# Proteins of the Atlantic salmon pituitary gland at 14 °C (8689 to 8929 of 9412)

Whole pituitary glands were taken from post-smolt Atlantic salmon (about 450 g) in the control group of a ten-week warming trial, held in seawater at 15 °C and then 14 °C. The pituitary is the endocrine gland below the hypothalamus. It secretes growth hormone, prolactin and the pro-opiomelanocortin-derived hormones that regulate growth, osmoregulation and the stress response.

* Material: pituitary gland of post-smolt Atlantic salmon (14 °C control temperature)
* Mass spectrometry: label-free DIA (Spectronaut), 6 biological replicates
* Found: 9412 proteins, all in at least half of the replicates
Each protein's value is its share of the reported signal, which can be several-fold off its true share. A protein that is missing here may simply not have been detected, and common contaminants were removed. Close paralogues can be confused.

* non-specific protein-tyrosine kinase (LOC106579455)  2.7 ppm
* Disabled homolog 1-like isoform X1 (LOC106569298)  2.7 ppm
* Diacylglycerol kinase (LOC106582334)  2.7 ppm
* Serine/arginine repetitive matrix protein 2-like (LOC106562521)  2.7 ppm
* Mitochondrial fission 1 protein (fis1)  2.7 ppm
* Thioredoxin-interacting protein (txnip)  2.7 ppm
* Sodium-coupled neutral amino acid transporter 2-like isoform X1 (LOC106609517)  2.7 ppm
* DNA-directed RNA polymerase II subunit RPB1-like (LOC106598308)  2.7 ppm
* SRC kinase signaling inhibitor 1-like isoform X1 (LOC106607321)  2.7 ppm
* Metabotropic glutamate receptor 3 (LOC106573453)  2.7 ppm
* Lysine-specific histone demethylase 1B isoform X1 (kdm1b)  2.7 ppm
* Dedicator of cytokinesis protein 3-like (LOC106566212)  2.7 ppm
* Serine/threonine-protein kinase TAO2-like isoform X1 (LOC106579406)  2.7 ppm
* Neurabin-2 (LOC100380747)  2.7 ppm
* Rho GTPase-activating protein 22-like isoform X1 (LOC106579003)  2.7 ppm
* 28S ribosomal protein S16, mitochondrial-like (LOC106583050)  2.7 ppm
* Small subunit processome component 20 homolog (utp20)  2.7 ppm
* Adenomatous polyposis coli protein-like isoform X1 (LOC106568367)  2.7 ppm
* Enolase-phosphatase E1 (LOC106568328)  2.7 ppm
* Brefeldin A-inhibited guanine nucleotide-exchange protein 2-like (LOC106566435)  2.7 ppm
* SRSF protein kinase 1-like isoform X1 (LOC106582688)  2.7 ppm
* protocadherin-17-like (LOC106593832)  2.7 ppm
* Disabled homolog 1-like isoform X1 (LOC106584207)  2.7 ppm
* Egl nine homolog 1-like (LOC106564814)  2.6 ppm
* SLIT-ROBO Rho GTPase-activating protein 2-like isoform X1 (LOC106565713)  2.6 ppm
* Rab3 GTPase-activating protein non-catalytic subunit-like isoform X1 (LOC106610756)  2.6 ppm
* CCR4-NOT transcription complex subunit 3-like isoform X1 (LOC106577238)  2.6 ppm
* WD repeat-containing protein 7 (wdr7)  2.6 ppm
* Ancient ubiquitous protein 1 (AUP1)  2.6 ppm
* DNA helicase (LOC106573776)  2.6 ppm
* Niban-like protein 1 (LOC106585213)  2.6 ppm
* N-acetylglucosamine-6-sulfatase (GL6S)  2.6 ppm
* Afadin-like isoform X1 (LOC106571391)  2.6 ppm
* peptidylprolyl isomerase (LOC106565346)  2.6 ppm
* D-2-hydroxyglutarate dehydrogenase, mitochondrial-like isoform X1 (LOC106575380)  2.6 ppm
* Neogenin (neo1)  2.6 ppm
* Cystic fibrosis transmembrane conductance regulator (LOC106575314)  2.6 ppm
* Copine-9-like isoform X1 (LOC106566979)  2.6 ppm
* Dehydrogenase/reductase SDR family member 11-like (LOC106603495)  2.6 ppm
* Vacuolar protein sorting-associated protein 13D isoform X1 (vps13d)  2.6 ppm
* Zinc finger protein 384-like isoform X1 (LOC106569967)  2.6 ppm
* AFG1 like ATPase a isoform X1 (LOC106603355)  2.6 ppm
* Mitochondrial thiamine pyrophosphate carrier-like (LOC106606609)  2.6 ppm
* UPF0183 protein C16orf70 homolog isoform X1 (LOC106573725)  2.6 ppm
* Syntaxin-8-like (LOC106564676)  2.6 ppm
* Protein polybromo-1-like isoform X1 (LOC106583529)  2.6 ppm
* TBC1 domain family member 4 isoform X1 (tbc1d4)  2.6 ppm
* Active breakpoint cluster region-related protein-like (LOC106603511)  2.6 ppm
* Plexin domain-containing protein 1-like isoform X1 (LOC106601046)  2.6 ppm
* Peptidyl-prolyl cis-trans isomerase G (ppig)  2.6 ppm
* L-lactate dehydrogenase (LOC106573043)  2.6 ppm
* Neurofascin-like isoform X1 (LOC106567268)  2.6 ppm
* Ankyrin repeat and KH domain-containing protein 1-like isoform X1 (LOC106603919)  2.5 ppm
* E3 ubiquitin-protein ligase RNF213-like (LOC106601932)  2.5 ppm
* Exocyst complex component 1-like isoform X1 (LOC106560275)  2.5 ppm
* Tubulin polymerization-promoting protein-like (LOC106573570)  2.5 ppm
* Protein piccolo-like (LOC106609628)  2.5 ppm
* Nuclear factor 1 (LOC106589946)  2.5 ppm
* Heat shock protein beta-1 (LOC106567403)  2.5 ppm
* ATP-binding cassette sub-family D member 3-like (LOC106599146)  2.5 ppm
* Calcium/calmodulin-dependent protein kinase type 1-like isoform X1 (LOC106583531)  2.5 ppm
* Death-associated protein kinase 3 (DAPK3)  2.5 ppm
* Dihydrolipoyllysine-residue succinyltransferase component of 2-oxoglutarate dehydrogenase complex, mitochondrial (LOC106608299)  2.5 ppm
* Collagen alpha-1(XI) chain-like isoform X1 (LOC106601277)  2.5 ppm
* 3-keto-steroid reductase-like isoform X1 (LOC106568727)  2.5 ppm
* Versican core protein-like (LOC106568264)  2.5 ppm
* 1-phosphatidylinositol 4,5-bisphosphate phosphodiesterase beta-1-like (LOC106571738)  2.5 ppm
* MICAL-like protein 1 isoform X1 (LOC106589436)  2.5 ppm
* MAP7 domain-containing protein 1-like isoform X1 (LOC106583045)  2.5 ppm
* peptide-methionine (S)-S-oxide reductase (LOC106571446)  2.5 ppm
* Type I inositol 3,4-bisphosphate 4-phosphatase-like (LOC106574638)  2.5 ppm
* Protein kinase C-binding protein 1-like isoform X1 (LOC106582906)  2.5 ppm
* Potassium voltage-gated channel subfamily C member 1-like isoform X1 (LOC106579175)  2.5 ppm
* Vitamin K-dependent protein Z-like (LOC106574654)  2.5 ppm
* Histone acetyltransferase (LOC106583907)  2.5 ppm
* Arf-GAP with SH3 domain, ANK repeat and PH domain-containing protein 1-like isoform X1 (LOC106578677)  2.5 ppm
* Ankyrin repeat and SAM domain-containing protein 1A-like isoform X1 (LOC106566912)  2.5 ppm
* Protein kinase C alpha type-like (LOC106606627)  2.5 ppm
* Probable D-lactate dehydrogenase, mitochondrial isoform X1 (ldhd)  2.5 ppm
* phenylalanine 4-monooxygenase (LOC106576281)  2.5 ppm
* Protein outspread-like isoform X1 (LOC106589502)  2.4 ppm
* Calmodulin-regulated spectrin-associated protein 2-like isoform X1 (LOC106600572)  2.4 ppm
* Glutaredoxin-1 (GLRX1)  2.4 ppm
* Dynamin-1-like protein isoform X1 (LOC106561645)  2.4 ppm
* E3 ubiquitin-protein ligase (wwp1)  2.4 ppm
* Ninjurin-2-like (LOC106609835)  2.4 ppm
* Integrin beta (LOC106586391)  2.4 ppm
* Inosine-5'-monophosphate dehydrogenase (LOC106561215)  2.4 ppm
* Beta-chimaerin-like (LOC106573925)  2.4 ppm
* ARF GTPase-activating protein GIT2 isoform X1 (git2)  2.4 ppm
* Synergin gamma-like isoform X1 (LOC106612791)  2.4 ppm
* Ras-related protein Rab-34-like isoform X1 (LOC106581193)  2.4 ppm
* Glutamate receptor (LOC106572833)  2.4 ppm
* Glucocorticoid receptor (LOC106604224)  2.4 ppm
* Sister chromatid cohesion protein PDS5 homolog B-like (LOC106563847)  2.4 ppm
* Protein furry homolog-like isoform X1 (LOC106584104)  2.4 ppm
* Neuroplastin-like isoform X1 (LOC106584712)  2.4 ppm
* SH2B adapter protein 2 (sh2b2)  2.4 ppm
* HEXIM (HEXIM)  2.4 ppm
* Cytoplasmic dynein 2 heavy chain 1-like (LOC106613206)  2.4 ppm
* Ecotropic viral integration site 5 protein homolog isoform X1 (evi5)  2.4 ppm
* Calcium-independent phospholipase A2-gamma-like (LOC106596881)  2.4 ppm
* Large neutral amino acids transporter small subunit 1-like (LOC106567382)  2.4 ppm
* Tetratricopeptide repeat protein 9A-like (LOC106611415)  2.4 ppm
* ADP/ATP translocase (LOC100194655)  2.4 ppm
* Netrin-G1 isoform X1 (ntng1)  2.4 ppm
* SH3 domain-binding protein 5 (LOC106570686)  2.4 ppm
* Zinc finger protein 319-like (LOC106587979)  2.4 ppm
* T-lymphoma invasion and metastasis-inducing protein 1-like (LOC106581509)  2.4 ppm
* Tyrosine-protein kinase (LOC106578703)  2.4 ppm
* Homer protein homolog 2-like (LOC106562864)  2.4 ppm
* Platelet-derived growth factor receptor-like protein (LOC106579544)  2.4 ppm
* Osteoclast-stimulating factor 1 (LOC106580073)  2.4 ppm
* Uncharacterized protein KIAA1107-like isoform X1 (LOC106584163)  2.4 ppm
* Mimitin, mitochondrial (ndufaf2)  2.3 ppm
* Rho GTPase-activating protein 17-like (LOC106606690)  2.3 ppm
* Phosphodiesterase (LOC106568947)  2.3 ppm
* Protein SOGA3-like (LOC106592347)  2.3 ppm
* Protein angel homolog 2 isoform X1 (angel2)  2.3 ppm
* Zinc finger protein 143-like isoform X1 (LOC106562357)  2.3 ppm
* Neuroligin-2-like isoform X1 (LOC106608718)  2.3 ppm
* Uracil phosphoribosyltransferase (UPP)  2.3 ppm
* ubiquitinyl hydrolase 1 (LOC106568091)  2.3 ppm
* D-ribitol-5-phosphate cytidylyltransferase (ispd)  2.3 ppm
* Myosin heavy chain, fast skeletal muscle-like isoform X2 (LOC106564162)  2.3 ppm
* Arf-GAP with GTPase, ANK repeat and PH domain-containing protein 1-like isoform X1 (LOC106583287)  2.3 ppm
* Synaptoporin (synpr)  2.3 ppm
* WAS/WASL-interacting protein family member 2 (wipf2)  2.3 ppm
* Zinc finger and BTB domain-containing protein 20-like (LOC106603045)  2.3 ppm
* Ankyrin-1-like isoform X1 (LOC106580341)  2.3 ppm
* Protein-serine/threonine kinase (LOC106567669)  2.3 ppm
* PRKC apoptosis WT1 regulator protein-like isoform X1 (LOC106576316)  2.3 ppm
* Protein phosphatase 1 regulatory subunit 17 (ppp1r17)  2.3 ppm
* Calcium-transporting ATPase (LOC106572032)  2.3 ppm
* PCI domain-containing protein 2 (PCID2)  2.3 ppm
* Protocadherin-10 isoform X1 (pcdh10)  2.3 ppm
* glutamine--fructose-6-phosphate transaminase (isomerizing) (LOC106585600)  2.3 ppm
* Lysine-specific demethylase (LOC106611934)  2.3 ppm
* Rap guanine nucleotide exchange factor 1 isoform X1 (rapgef1)  2.3 ppm
* S-adenosylmethionine mitochondrial carrier protein (SAMC)  2.3 ppm
* E3 ubiquitin-protein ligase HECW2-like (LOC106574811)  2.3 ppm
* Potassium voltage-gated channel subfamily A member 1-like (LOC106561674)  2.3 ppm
* 5'-AMP-activated protein kinase subunit gamma-1-like isoform X1 (LOC106565531)  2.3 ppm
* Importin-11 (ipo11)  2.3 ppm
* Nectin-3-like protein (LOC106568037)  2.3 ppm
* Cadherin-10-like (LOC106578577)  2.3 ppm
* 28S ribosomal protein S12, mitochondrial-like isoform X1 (LOC106563509)  2.3 ppm
* Peptidyl-prolyl cis-trans isomerase (PPIF)  2.3 ppm
* Collagen alpha-1(II) chain-like (LOC106566180)  2.3 ppm
* Epsin-3-like (LOC106601980)  2.2 ppm
* protein-ribulosamine 3-kinase (LOC106606261)  2.2 ppm
* Steroid hormone receptor ERR1-like (LOC106563479)  2.2 ppm
* Teneurin-1-like isoform X1 (LOC106603321)  2.2 ppm
* Myotubularin-related protein 5-like isoform X1 (LOC106576236)  2.2 ppm
* Dentin sialophosphoprotein-like isoform X1 (LOC106570420)  2.2 ppm
* Zinc finger protein 131-like (LOC106580618)  2.2 ppm
* Formin-2-like (LOC106560350)  2.2 ppm
* 28S ribosomal protein S6, mitochondrial (RT06)  2.2 ppm
* Clustered mitochondria protein homolog (LOC106585008)  2.2 ppm
* Proto-oncogene tyrosine-protein kinase receptor Ret (LOC106576823)  2.2 ppm
* Histidine N-acetyltransferase-like (LOC106608942)  2.2 ppm
* Transcription factor (LOC106586764)  2.2 ppm
* OCIA domain-containing protein 1 (LOC106560260)  2.2 ppm
* Sodium channel protein (LOC106572732)  2.2 ppm
* Homeobox protein Nkx-2.1 (nkx2-1)  2.2 ppm
* TBC1 domain family member 9B-like isoform X1 (LOC106604567)  2.2 ppm
* Cold shock domain-containing protein C2-like (LOC106609358)  2.2 ppm
* HCLS1-associated protein X-1 (HAX1)  2.2 ppm
* 28S rRNA (uridine-N(3))-methyltransferase (CI114)  2.2 ppm
* glycerol kinase (LOC106575778)  2.2 ppm
* 2-(3-amino-3-carboxypropyl)histidine synthase subunit 2 (dph2)  2.2 ppm
* Myosin light chain kinase, smooth muscle-like isoform X1 (LOC106586160)  2.2 ppm
* Tenascin-R-like isoform X1 (LOC106569075)  2.2 ppm
* Epidermal growth factor receptor kinase substrate 8-like (LOC106596011)  2.2 ppm
* RING-type E3 ubiquitin transferase (LOC106581913)  2.2 ppm
* Phosphatidylinositol 3-kinase regulatory subunit gamma isoform X1 (LOC106584012)  2.2 ppm
* Ras GTPase-activating protein nGAP-like isoform X1 (LOC106569068)  2.2 ppm
* Transcription activator BRG1-like (LOC106564512)  2.2 ppm
* Ena/VASP-like protein isoform X1 (LOC106571568)  2.2 ppm
* Protein EMSY-like isoform X1 (LOC106567549)  2.2 ppm
* Sodium/calcium exchanger 2-like (LOC106580848)  2.2 ppm
* Purine nucleoside phosphorylase (LOC106608992)  2.2 ppm
* Sidoreflexin (LOC106600641)  2.1 ppm
* Uncharacterized protein LOC106605771 isoform X1 (LOC106605771)  2.1 ppm
* KH domain-containing, RNA-binding, signal transduction-associated protein 2-like isoform X1 (LOC106589783)  2.1 ppm
* Malonyl CoA-acyl carrier protein transacylase, mitochondrial (FABD)  2.1 ppm
* BTB/POZ domain-containing protein kctd15 isoform X1 (LOC106562374)  2.1 ppm
* Spindlin-Z-like (LOC106568411)  2.1 ppm
* Ankyrin repeat domain 29 (ankrd29)  2.1 ppm
* Fibronectin type-III domain-containing protein (LOC106563789)  2.1 ppm
* Cytochrome c oxidase subunit 7A-related protein, mitochondrial-like (COX7R)  2.1 ppm
* Sesquipedalian (LOC106584971)  2.1 ppm
* FERM domain-containing protein 4A-like isoform X1 (LOC106573459)  2.1 ppm
* Citron Rho-interacting kinase-like isoform X1 (LOC106585475)  2.1 ppm
* RNA-binding protein Nova-1-like isoform X1 (LOC106567594)  2.1 ppm
* ATP-dependent RNA helicase (ddx52)  2.1 ppm
* Protein FAM134A (LOC100380703)  2.1 ppm
* Phosphoinositide phospholipase C (LOC106608040)  2.1 ppm
* protein-tyrosine-phosphatase (LOC106574153)  2.1 ppm
* Huntingtin-interacting protein 1-like isoform X1 (LOC106612577)  2.1 ppm
* non-specific serine/threonine protein kinase (LOC106561286)  2.1 ppm
* SURF1-like protein (SURF1)  2.1 ppm
* Intersectin-1-like isoform X1 (LOC106574310)  2.1 ppm
* Actin-binding LIM protein 1-like isoform X1 (LOC106576884)  2.1 ppm
* MAP7 domain-containing protein 2-like isoform X1 (LOC106603067)  2.1 ppm
* E3 ubiquitin-protein ligase HACE1 isoform X1 (hace1)  2.1 ppm
* Aprataxin (aptx)  2.1 ppm
* protein-tyrosine-phosphatase (LOC106574264)  2.1 ppm
* Delphilin-like (LOC106606694)  2.1 ppm
* Neuromodulin (NEUM)  2.1 ppm
* Tripartite motif-containing protein 3-like isoform X1 (LOC106581003)  2.1 ppm
* non-specific serine/threonine protein kinase (LOC106564511)  2.1 ppm
* Disks large-associated protein 4-like isoform X1 (LOC106565221)  2.1 ppm
* Microfibrillar-associated protein 2 isoform X1 (mfap2)  2.1 ppm
* Protein kinase C alpha type-like (LOC106593747)  2.1 ppm
* EVI5-like protein isoform X1 (LOC106587368)  2.1 ppm
* Inactive dipeptidyl peptidase 10-like isoform X1 (LOC106575263)  2.1 ppm
* Semaphorin-4E-like (LOC106569521)  2.1 ppm
* C2 calcium-dependent domain-containing protein 4C-like (LOC106569510)  2.1 ppm
* Torsin-1A-like (LOC106613903)  2.1 ppm
* Uncharacterized protein LOC106582353 isoform X1 (LOC106582353)  2.1 ppm
* Apoptosis-stimulating of p53 protein 2-like isoform X1 (LOC106564779)  2.1 ppm
* Rho GTPase-activating protein 35-like isoform X1 (LOC106567838)  2.1 ppm
* Differentially expressed in FDCP 6 homolog (LOC106566993)  2.1 ppm
* Polypyrimidine tract-binding protein 2-like isoform X1 (LOC106599136)  2.1 ppm
* Opioid-binding protein/cell adhesion molecule-like isoform X1 (LOC106603662)  2.1 ppm
* ATP-sensitive inward rectifier potassium channel 10-like (LOC106578022)  2.1 ppm
* Epidermal growth factor receptor kinase substrate 8-like protein 1 (LOC106579243)  2.1 ppm
* Ryanodine receptor 1 isoform X1 (ryr1)  2 ppm
* General transcription factor 3C polypeptide 4-like (LOC106563234)  2 ppm
* NADPH-dependent diflavin oxidoreductase 1 (NDOR1)  2 ppm
* receptor protein-tyrosine kinase (LOC106613135)  2 ppm
* Uncharacterized protein KIAA0355-like isoform X1 (LOC106562376)  2 ppm
* Ral GTPase-activating protein subunit beta-like isoform X1 (LOC106572185)  2 ppm
* IQ motif and SEC7 domain-containing protein 3-like isoform X1 (LOC106561255)  2 ppm
* Mortality factor 4-like protein 1 isoform X1 (LOC106587868)  2 ppm
* Phospholipase (LOC106574566)  2 ppm
* UPF0687 protein C20orf27 homolog (LOC106602222)  2 ppm
* Mitogen-activated protein kinase kinase kinase kinase 4-like isoform X14 (LOC106575325)  2 ppm
* Protocadherin Fat 2-like (LOC106604189)  2 ppm
* RNA helicase (LOC100194728)  2 ppm